Title: Prefoldin subunit 4 (PFDN4), Sus scrofa [A5GHK3]

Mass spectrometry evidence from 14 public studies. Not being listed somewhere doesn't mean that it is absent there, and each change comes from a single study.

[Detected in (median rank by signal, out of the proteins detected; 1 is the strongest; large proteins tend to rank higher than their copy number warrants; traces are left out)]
- skeletal muscle	#190 of 780 (1 study)
- heart left ventricle	#1100 of 3500 (1 study)
- endometrium	#1800 of 5100 (1 study)
- sperm	#1100 of 1700 (1 study)
- longissimus dorsi muscle	#2200 of 5100 (1 study)
- right atrium	#2300 of 5200 (1 study)
- right ventricle	#2300 of 5000 (1 study)
- skeletal muscle	#1800 of 3000 (1 study)
- pancreatic ductal organoids	#3100 of 8300 (1 study)
- left ventricle	#2400 of 5000 (1 study)
- left atrium	#2500 of 5200 (1 study)
- peripheral blood mononuclear cells	#1900 of 2800 (1 study)
- granulosa cells	#2400 of 4300 (1 study)
- anterior pituitary cells	#3000 of 6400 (1 study)
- liver	#2900 of 5600 (1 study)
- pancreas	#3500 of 6500 (2 studies)